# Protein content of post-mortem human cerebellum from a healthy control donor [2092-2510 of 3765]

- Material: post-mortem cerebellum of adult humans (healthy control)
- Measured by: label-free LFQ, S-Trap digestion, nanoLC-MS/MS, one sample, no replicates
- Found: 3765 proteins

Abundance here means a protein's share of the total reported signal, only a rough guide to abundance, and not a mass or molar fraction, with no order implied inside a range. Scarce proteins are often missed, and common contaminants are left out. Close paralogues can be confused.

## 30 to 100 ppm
Acyl-CoA synthetase short-chain family member 3, mitochondrial (ACSS3); Apolipoprotein A-IV (APOA4); Rho GTPase-activating protein 35 (ARHGAP35); Rho guanine nucleotide exchange factor 12 (ARHGEF12); Aspartyl/asparaginyl beta-hydroxylase (ASPH); Dehydrogenase/reductase SDR family member 6 (BDH2); Calcium/calmodulin-dependent protein kinase kinase 1 (CAMKK1); Calpain-5 (CAPN5); Capping protein, Arp2/3 and myosin-I linker protein 2 (CARMIL2); Chromobox protein homolog 1 (CBX1); CUGBP Elav-like family member 1 (CELF1); Liver carboxylesterase 1 (CES1); Mitochondrial disaggregase (CLPB); Putative lipid scramblase CLPTM1 (CLPTM1); Clavesin-2 (CLVS2); Cytochrome c oxidase assembly factor 6 homolog (COA6); CXXC motif containing zinc binding protein (CZIB); ATP-dependent RNA helicase DDX19A (DDX19A/DDX19B); Deoxyuridine 5'-triphosphate nucleotidohydrolase, mitochondrial (DUT); Dynein light chain Tctex-type 3 (DYNLT3); Eukaryotic translation initiation factor 4 gamma 2 (EIF4G2); Ermin (ERMN); Exocyst complex component 7 (EXOC7).
Coagulation factor XIII A chain (F13A1); Fumarylacetoacetase (FAH); Peptidyl-prolyl cis-trans isomerase FKBP8 (FKBP8); Tyrosine-protein kinase Fyn (FYN); N-acetylgalactosamine-6-sulfatase (GALNS); Glutathione hydrolase 7 (GGT7); GMP reductase 2 (GMPR2); Protein GOLM2 (GOLM2); Metabotropic glutamate receptor 4 (GRM4); Glutathione S-transferase kappa 1 (GSTK1); Beta-hexosaminidase subunit beta (HEXB); Inactive hydroxysteroid dehydrogenase-like protein 1 (HSDL1); Hyccin 2 (HYCC2); Iron-sulfur cluster assembly enzyme ISCU (ISCU); Sickle tail protein homolog (KIAA1217); L-2-hydroxyglutarate dehydrogenase, mitochondrial (L2HGDH); Ly-6/neurotoxin-like protein 1 (LYNX1); Corrinoid adenosyltransferase MMAB (MMAB); Myosin phosphatase Rho-interacting protein (MPRIP); Ras-related protein M-Ras (MRAS); Unconventional myosin-Ic (MYO1C); Nuclear cap-binding protein subunit 1 (NCBP1); Nuclear factor 1 X-type (NFIX).
NFU1 iron-sulfur cluster scaffold homolog, mitochondrial (NFU1); Na(+)/H(+) exchange regulatory cofactor NHE-RF2 (NHERF2); Oxysterol-binding protein-related protein 2 (OSBPL2); Polyadenylate-binding protein 2 (PABPN1); Na(+)/H(+) exchange regulatory cofactor NHE-RF3 (PDZK1/PDZK1P1); Phosphoribosylformylglycinamidine synthase (PFAS); Phosphatidylinositol 3-kinase regulatory subunit alpha (PIK3R1); DNA polymerase subunit gamma-1 (POLG); NADPH--cytochrome P450 reductase (POR); Protein phosphatase 1G (PPM1G); U4/U6 small nuclear ribonucleoprotein Prp31 (PRPF31); Exopolyphosphatase PRUNE1 (PRUNE1); RNA-binding Raly-like protein (RALYL); Ras-specific guanine nucleotide-releasing factor 1 (RASGRF1); Raftlin-2 (RFTN2); Chaperone Ric-8A (RIC8A); Protein S100-A16 (S100A16); Sec1 family domain-containing protein 1 (SCFD1); Translocation protein SEC62 (SEC62); Endophilin-A2 (SH3GL1); Solute carrier family 2, facilitated glucose transporter member 3 (SLC2A3/SLC2A14); Zinc transporter SLC39A7 (SLC39A7); Alpha-1-syntrophin (SNTA1).
C-Jun-amino-terminal kinase-interacting protein 4 (SPAG9); Serine/arginine-rich splicing factor 9 (SRSF9); Stromal interaction molecule 1 (STIM1); Succinate--CoA ligase [GDP-forming] subunit beta, mitochondrial (SUCLG2); Mitochondrial import inner membrane translocase subunit TIM50 (TIMM50); Triokinase/FMN cyclase (TKFC); Transmembrane protein 245 (TMEM245); Tumor protein p53-inducible protein 11 (TP53I11); Transient receptor potential cation channel subfamily M member 3 (TRPM3); Vacuolar protein sorting-associated protein 11 homolog (VPS11); Vacuolar protein sorting-associated protein 4B (VPS4B); Vacuolar protein sorting-associated protein 52 homolog (VPS52); Y-box-binding protein 1 (YBX1).

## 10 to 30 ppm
ATP-binding cassette sub-family D member 3 (ABCD3); ATP-binding cassette sub-family F member 1 (ABCF1); Putative protein-lysine deacylase ABHD14B (ABHD14B); Acetyl-CoA carboxylase 1 (ACACA); Short-chain specific acyl-CoA dehydrogenase, mitochondrial (ACADS); Golgi resident protein GCP60 (ACBD3); Peroxisomal acyl-coenzyme A oxidase 1 (ACOX1); Actin-like protein 6B (ACTL6B); Aminoacylase-1 (ACY1); Double-stranded RNA-specific editase 1 (ADARB1); Angiotensinogen (AGT); Adenosylhomocysteinase 3 (AHCYL2); Protein AHNAK2 (AHNAK2); Adenylate kinase 2, mitochondrial (AK2); Aldo-keto reductase family 1 member C3 (AKR1C3); Polyunsaturated fatty acid 5-lipoxygenase (ALOX5); Aminomethyltransferase, mitochondrial (AMT); Ankyrin repeat and MYND domain-containing protein 2 (ANKMY2); Annexin A3 (ANXA3).
AP-3 complex subunit sigma-1 (AP3S1); ADP-ribosylation factor-like protein 2 (ARL2); ADP-ribosylation factor-like protein 8A (ARL8A); Arf-GAP with SH3 domain, ANK repeat and PH domain-containing protein 1 (ASAP1); Aspartoacylase (ASPA); Ubiquitin-like modifier-activating enzyme ATG7 (ATG7); Atlastin-3 (ATL3); Probable phospholipid-transporting ATPase IIA (ATP9A); Ataxin-2-like protein (ATXN2L); BAG family molecular chaperone regulator 5 (BAG5); Gamma-butyrobetaine dioxygenase (BBOX1); Breakpoint cluster region protein (BCR); BolA-like protein 2 (BOLA2); BRI3-binding protein (BRI3BP/ARHGEF17); Complement component 1 Q subcomponent-binding protein, mitochondrial (C1QBP); Phospholipid transfer protein C2CD2L (C2CD2L); Carbonic anhydrase 7 (CA7); Calcium-binding protein 39-like (CAB39L); Voltage-dependent P/Q-type calcium channel subunit alpha-1A (CACNA1A).
Calmodulin-regulated spectrin-associated protein 3 (CAMSAP3); Caprin-1 (CAPRIN1); F-actin-uncapping protein LRRC16A (CARMIL1); Calpastatin (CAST); Caveolin-1 (CAV1); Caveolae-associated protein 1 (CAVIN1); Caveolae-associated protein 2 (CAVIN2); Coiled-coil domain-containing protein 152 (CCDC152); PAT complex subunit CCDC47 (CCDC47); Centriole, cilia and spindle-associated protein (CCSAP); Cdc42 effector protein 4 (CDC42EP4); Cadherin-10 (CDH10); Anamorsin (CIAPIN1); Clathrin interactor 1 (CLINT1); COX assembly mitochondrial protein homolog (CMC1); Cap-specific mRNA (nucleoside-2'-O-)-methyltransferase 1 (CMTR1); Collagen alpha-1(IV) chain (COL4A1); Coatomer subunit epsilon (COPE); Coatomer subunit gamma-1 (COPG1).
Coatomer subunit zeta-1 (COPZ1); 2-methoxy-6-polyprenyl-1,4-benzoquinol methylase, mitochondrial (COQ5); Coronin-2A (CORO2A); Cleavage and polyadenylation specificity factor subunit 6 (CPSF6); Carnitine O-palmitoyltransferase 2, mitochondrial (CPT2); Cyclic AMP-responsive element-binding protein 1 (CREB1/ATF1); Rootletin (CROCC); CREB-regulated transcription coactivator 1 (CRTC1); Casein kinase I isoform alpha (CSNK1A1); Catenin delta-1 (CTNND1); Pro-cathepsin H (CTSH); Plasma membrane ascorbate-dependent reductase CYBRD1 (CYBRD1); Disheveled-associated activator of morphogenesis 1 (DAAM1); Disheveled-associated activator of morphogenesis 2 (DAAM2); Disabled homolog 2-interacting protein (DAB2IP); Dolichyl-diphosphooligosaccharide--protein glycosyltransferase subunit DAD1 (DAD1); DDB1- and CUL4-associated factor 7 (DCAF7); Probable ATP-dependent RNA helicase DDX23 (DDX23); Diacylglycerol kinase zeta (DGKZ).
DnaJ homolog subfamily B member 1 (DNAJB1); DnaJ homolog subfamily B member 11 (DNAJB11); Protein C-mannosyl-transferase DPY19L1 (DPY19L1); Dr1-associated corepressor (DRAP1); Desmoplakin (DSP); 3-beta-hydroxysteroid-Delta(8),Delta(7)-isomerase (EBP); Enoyl-CoA delta isomerase 2 (ECI2); Eukaryotic translation elongation factor 1 epsilon-1 (EEF1E1); Protein EFR3 homolog A (EFR3A); Protein EFR3 homolog B (EFR3B); Translation initiation factor eIF2B subunit alpha (EIF2B1); Translation initiation factor eIF2B subunit beta (EIF2B2); ER membrane protein complex subunit 2 (EMC2); Echinoderm microtubule-associated protein-like 2 (EML2); Eukaryotic peptide chain release factor subunit 1 (ETF1); Exocyst complex component 3 (EXOC3); Exocyst complex component 5 (EXOC5); Exocyst complex component 8 (EXOC8); Protein FAM136A (FAM136A).
Protein FAM241B (FAM241B); FERM, ARHGEF and pleckstrin domain-containing protein 1 (FARP1); F-box/LRR-repeat protein 16 (FBXL16); Bis(5'-adenosyl)-triphosphatase (FHIT); Protein furry homolog (FRY); Fibronectin type III and SPRY domain-containing protein 1 (FSD1); RNA-binding protein FXR1 (FXR1); Lysosomal alpha-glucosidase (GAA); Gamma-aminobutyric acid receptor subunit gamma-2 (GABRG2); Glutamate decarboxylase 1 (GAD1); Cyclin-G-associated kinase (GAK); Galactokinase (GALK1); Glycine amidinotransferase, mitochondrial (GATM); 1,4-alpha-glucan-branching enzyme (GBE1); Ganglioside GM2 activator (GM2A); Guanine nucleotide-binding protein G(I)/G(S)/G(O) subunit gamma-2 (GNG2); Guanine nucleotide-binding protein G(I)/G(S)/G(O) subunit gamma-5 (GNG5); Golgi reassembly-stacking protein 2 (GORASP2); Glypican-1 (GPC1).
Probable G-protein coupled receptor 179 (GPR179); Glutamate receptor 1 (GRIA1); Metabotropic glutamate receptor 2 (GRM2); Glutathione S-transferase theta-2B (GSTT2B/GSTT2); HCLS1-associated protein X-1 (HAX1); Haloacid dehalogenase-like hydrolase domain-containing protein 3 (HDHD3); E3 ubiquitin-protein ligase HECTD3 (HECTD3); Probable E3 ubiquitin-protein ligase HECTD4 (HECTD4); Probable E3 ubiquitin-protein ligase HERC4 (HERC4); Non-histone chromosomal protein HMG-14 (HMGN1); Homer protein homolog 1 (HOMER1); (3R)-3-hydroxyacyl-CoA dehydrogenase (HSD17B8); Iron-sulfur cluster assembly factor IBA57, mitochondrial (IBA57); Immunoglobulin heavy constant gamma 2 (IGHG2/IGHG4); Immunoglobulin heavy constant gamma 3 (IGHG3); 2-hydroxyacyl-CoA lyase 2 (ILVBL); Inositol polyphosphate 1-phosphatase (INPP1); IQ motif and SEC7 domain-containing protein 2 (IQSEC2); Integrin alpha-V (ITGAV).
Inositol-trisphosphate 3-kinase A (ITPKA); Junction plakoglobin (JUP); Potassium voltage-gated channel subfamily A member 1 (KCNA1); Potassium voltage-gated channel subfamily A member 2 (KCNA2); Kinesin-like protein KIF3A (KIF3A); Laminin subunit alpha-5 (LAMA5); La-related protein 1 (LARP1); Leucine--tRNA ligase, mitochondrial (LARS2); Inner nuclear membrane protein Man1 (LEMD3); LIM and calponin homology domains-containing protein 1 (LIMCH1); Vesicular integral-membrane protein VIP36 (LMAN2); Leucyl-cystinyl aminopeptidase (LNPEP); Endoplasmic reticulum junction formation protein lunapark (LNPK); Lipoma-preferred partner (LPP); Lipopolysaccharide-responsive and beige-like anchor protein (LRBA); Alpha-2-macroglobulin receptor-associated protein (LRPAP1); Leucine-rich repeat-containing protein 4B (LRRC4B); U6 snRNA-associated Sm-like protein LSm6 (LSM6); U6 snRNA-associated Sm-like protein LSm8 (LSM8).
Putative RNA-binding protein Luc7-like 2 (LUC7L2); Luc7-like protein 3 (LUC7L3); Latexin (LXN); Acyl-protein thioesterase 2 (LYPLA2); Complex III assembly factor LYRM7 (LYRM7); Cation-dependent mannose-6-phosphate receptor (M6PR); Melanoma-associated antigen D2 (MAGED2); Mesencephalic astrocyte-derived neurotrophic factor (MANF); Microtubule-associated protein 1S (MAP1S); Mitogen-activated protein kinase kinase kinase 5 (MAP3K5); MAP7 domain-containing protein 1 (MAP7D1); E3 ubiquitin-protein ligase MARCHF5 (MARCHF5); Serine/threonine-protein kinase MARK2 (MARK2); Membrane-bound acylglycerophosphatidylinositol O-acyltransferase MBOAT7 (MBOAT7); Methylmalonyl-CoA epimerase, mitochondrial (MCEE); Guanine nucleotide exchange factor DBS (MCF2L); LRP chaperone MESD (MESD); MICOS complex subunit MIC10 (MICOS10); Misshapen-like kinase 1 (MINK1).
Malectin (MLEC); Myeloid leukemia factor 2 (MLF2); Methylmalonic aciduria type A protein, mitochondrial (MMAA); Protein MON2 homolog (MON2); Phosphatidylinositol-3,5-bisphosphate 3-phosphatase MTMR2 (MTMR2); Metaxin-3 (MTX3); Matrix-remodeling-associated protein 7 (MXRA7); Myosin light chain kinase, smooth muscle (MYLK); Nucleosome assembly protein 1-like 5 (NAP1L5); NADH dehydrogenase [ubiquinone] 1 beta subcomplex subunit 2, mitochondrial (NDUFB2); Adaptin ear-binding coat-associated protein 1 (NECAP1); Protein Niban 2 (NIBAN2); Nidogen-2 (NID2); Omega-amidase NIT2 (NIT2); Neuroligin-4, Y-linked (NLGN4Y/NLGN4X); Nuclear protein localization protein 4 homolog (NPLOC4); RNA cytosine C(5)-methyltransferase NSUN2 (NSUN2); Tudor-interacting repair regulator protein (NUDT16L1); Protein numb homolog (NUMB).
Nuclear pore complex protein Nup93 (NUP93); Inositol polyphosphate 5-phosphatase OCRL (OCRL); Opioid growth factor receptor-like protein 1 (OGFRL1); Olfactomedin-like protein 3 (OLFML3); P2X purinoceptor 7 (P2RX7); ProSAAS (PCSK1N); Prenylcysteine oxidase 1-like (PCYOX1L); 28 kDa heat- and acid-stable phosphoprotein (PDAP1); Programmed cell death protein 10 (PDCD10); [Pyruvate dehydrogenase (acetyl-transferring)] kinase isozyme 3, mitochondrial (PDK3); [Pyruvate dehydrogenase [acetyl-transferring]]-phosphatase 1, mitochondrial (PDP1); Sister chromatid cohesion protein PDS5 homolog B (PDS5B); Prefoldin subunit 5 (PFDN5); Serine/threonine-protein phosphatase PGAM5, mitochondrial (PGAM5); Phosphoglucomutase-like protein 5 (PGM5); Phytanoyl-CoA dioxygenase domain-containing protein 1 (PHYHD1); Phosphatidylinositol 3-kinase catalytic subunit type 3 (PIK3C3); Phosphatidylinositol 5-phosphate 4-kinase type-2 gamma (PIP4K2C); Membrane-associated phosphatidylinositol transfer protein 1 (PITPNM1).
Phospholipase A-2-activating protein (PLAA); PI-PLC X domain-containing protein 3 (PLCXD3); Mitochondrial-processing peptidase subunit alpha (PMPCA); Polyribonucleotide nucleotidyltransferase 1, mitochondrial (PNPT1); Protein O-linked-mannose beta-1,4-N-acetylglucosaminyltransferase 2 (POMGNT2); Phosphopantothenate--cysteine ligase (PPCS); Protein phosphatase 1E (PPM1E); Protein phosphatase 1 regulatory subunit 14A (PPP1R14A); Neurabin-1 (PPP1R9A); Serine/threonine-protein phosphatase 2A 56 kDa regulatory subunit delta isoform (PPP2R5D); Serine/threonine-protein phosphatase 6 regulatory subunit 3 (PPP6R3); cAMP-dependent protein kinase catalytic subunit beta (PRKACB); cAMP-dependent protein kinase type II-beta regulatory subunit (PRKAR2B); Protein arginine N-methyltransferase 1 (PRMT1); U4/U6 small nuclear ribonucleoprotein Prp4 (PRPF4); Proline-rich protein 36 (PRR36); Proteasome subunit beta type-2 (PSMB2); Proteasome subunit beta type-3 (PSMB3); 26S proteasome non-ATPase regulatory subunit 4 (PSMD4).
26S proteasome non-ATPase regulatory subunit 7 (PSMD7); Phosphatidylinositol 3,4,5-trisphosphate 3-phosphatase and dual-specificity protein phosphatase PTEN (PTEN); Receptor-type tyrosine-protein phosphatase S (PTPRS); Pseudouridine-5'-phosphatase (PUDP); Nicotinate-nucleotide pyrophosphorylase [carboxylating] (QPRT); Ras-related protein Rab-23 (RAB23); Ras-related protein Rab-24 (RAB24); Ras-related protein Rab-2B (RAB2B); Rab-3A-interacting protein (RAB3IP); Ras-related protein Rab-8A (RAB8A); Geranylgeranyl transferase type-2 subunit alpha (RABGGTA); mRNA export factor RAE1 (RAE1); Ras-related protein Ral-B (RALB); Ral GTPase-activating protein subunit alpha-1 (RALGAPA1); Rap1 GTPase-activating protein 1 (RAP1GAP); RNA-binding protein 26 (RBM26); RNA binding motif protein, X-linked-like-1 (RBMXL1); Protein RCC2 (RCC2); ATP-dependent DNA helicase Q1 (RECQL).
Receptor expression-enhancing protein 2 (REEP2); Oligoribonuclease, mitochondrial (REXO2); Raftlin (RFTN1); E3 ubiquitin-protein ligase BRE1B (RNF40); Protein rogdi homolog (ROGDI); Protein XRP2 (RP2); Large ribosomal subunit protein uL16 (RPL10/RPL10L); Small ribosomal subunit protein eS10 (RPS10/RPS10P5); Small ribosomal subunit protein eS24 (RPS24); Ras-related GTP-binding protein A (RRAGA/RRAGB); Ras-related protein R-Ras2 (RRAS2); Ras suppressor protein 1 (RSU1); RNA 3'-terminal phosphate cyclase (RTCA); Protein S100-A4 (S100A4); Small COPII coat GTPase SAR1B (SAR1B); U4/U6.U5 tri-snRNP-associated protein 1 (SART1); Protein SCO1 homolog, mitochondrial (SCO1); Succinate dehydrogenase [ubiquinone] cytochrome b small subunit, mitochondrial (SDHD); Epimerase family protein SDR39U1 (SDR39U1).
Protein SEC13 homolog (SEC13); Protein transport protein Sec24B (SEC24B); Protein transport protein Sec61 subunit beta (SEC61B); Septin-10 (SEPTIN10); Alpha-1-antichymotrypsin (SERPINA3); Sphingosine-1-phosphate phosphatase 1 (SGPP1); SH3 domain-binding glutamic acid-rich-like protein 2 (SH3BGRL2); SH3 and multiple ankyrin repeat domains protein 2 (SHANK2); Sialate O-acetylesterase (SIAE); Sodium/potassium/calcium exchanger 2 (SLC24A2); Mitochondrial adenyl nucleotide antiporter SLC25A25 (SLC25A25); Mitochondrial glutathione transporter SLC25A40 (SLC25A40); Mitochondrial outer membrane protein SLC25A46 (SLC25A46); Electroneutral sodium bicarbonate exchanger 1 (SLC4A8); Sodium- and chloride-dependent GABA transporter 3 (SLC6A11); Solute carrier family 7 member 14 (SLC7A14); STE20-like serine/threonine-protein kinase (SLK); Sorting nexin-12 (SNX12); Sorbin and SH3 domain-containing protein 2 (SORBS2).
Sortilin-related receptor (SORL1); Mitochondrial inner membrane m-AAA protease component paraplegin (SPG7); Signal recognition particle subunit SRP72 (SRP72); SRSF protein kinase 2 (SRPK2); Serine/arginine-rich splicing factor 4 (SRSF4); Serine/arginine-rich splicing factor 5 (SRSF5); Cohesin subunit SA-2 (STAG2); Signal transducing adapter molecule 1 (STAM); Striatin (STRN); SUN domain-containing protein 2 (SUN2); Nesprin-2 (SYNE2); Synaptotagmin-3 (SYT3); Translational activator of cytochrome c oxidase 1 (TACO1); Serine/threonine-protein kinase TAO1 (TAOK1); F-box-like/WD repeat-containing protein TBL1XR1 (TBL1XR1); Transcription elongation factor A protein 1 (TCEA1); Tudor and KH domain-containing protein (TDRKH); Thymocyte nuclear protein 1 (THYN1); Mitochondrial import inner membrane translocase subunit Tim10 (TIMM10).
Mitochondrial import inner membrane translocase subunit Tim9 (TIMM9); Voltage-gated monoatomic cation channel TMEM109 (TMEM109); Transmembrane protein 126A (TMEM126A); Transmembrane protein 43 (TMEM43); Thioredoxin-related transmembrane protein 1 (TMX1); Thioredoxin-related transmembrane protein 2 (TMX2); Mitochondrial import receptor subunit TOM20 homolog (TOMM20); Mitochondrial import receptor subunit TOM40B (TOMM40L); Torsin-1A-interacting protein 1 (TOR1AIP1); TNF receptor-associated factor 3 (TRAF3); E3 ubiquitin-protein ligase TRIM32 (TRIM32); Tuberin (TSC2); Tumor susceptibility gene 101 protein (TSG101); Tetratricopeptide repeat protein 1 (TTC1); Twinfilin-1 (TWF1); Splicing factor U2AF 35 kDa subunit (U2AF1); Ubiquitin-associated protein 2-like (UBAP2L); Ubiquitin-like protein 4A (UBL4A); Ubiquilin-2 (UBQLN2).
UBX domain-containing protein 7 (UBXN7); Ubiquitin-fold modifier-conjugating enzyme 1 (UFC1); Protein unc-13 homolog A (UNC13A); Ubiquinol-cytochrome c reductase complex assembly factor 1 (UQCC1); Ubiquitin carboxyl-terminal hydrolase 47 (USP47); Vacuolar protein sorting-associated protein 18 homolog (VPS18); Vacuolar protein sorting-associated protein 51 homolog (VPS51); WASH complex subunit 4 (WASHC4); Actin nucleation-promoting factor WASL (WASL); WD repeat-containing protein 13 (WDR13); WD repeat-containing protein 5 (WDR5); WD repeat domain phosphoinositide-interacting protein 2 (WIPI2); Protein zer-1 homolog (ZER1); BUB3-interacting and GLEBS motif-containing protein ZNF207 (ZNF207).